# Cytochrome c oxidase assembly factor 3 (COA3) in Sus scrofa

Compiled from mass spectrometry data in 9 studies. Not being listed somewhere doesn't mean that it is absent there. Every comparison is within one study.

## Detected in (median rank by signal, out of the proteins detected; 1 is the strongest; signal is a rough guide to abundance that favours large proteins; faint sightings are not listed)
- left ventricle	#810 of 5000 (1 study)
- right ventricle	#870 of 5000 (1 study)
- pancreatic ductal organoids	#1200 of 8300 (1 study)
- heart	#670 of 2400 (1 study)
- anterior pituitary cells	#1200 of 6400 (1 study)
- left atrium	#1200 of 5200 (1 study)
- right atrium	#1200 of 5200 (1 study)
- skeletal muscle	#1000 of 3000 (1 study)
- longissimus dorsi muscle	#1500 of 5100 (1 study)
- caudate nucleus	#2200 of 5100 (1 study)
- pancreas	#2500 of 6500 (2 studies, 1900 to 3100)
- cerebral cortex	#2500 of 4600 (1 study)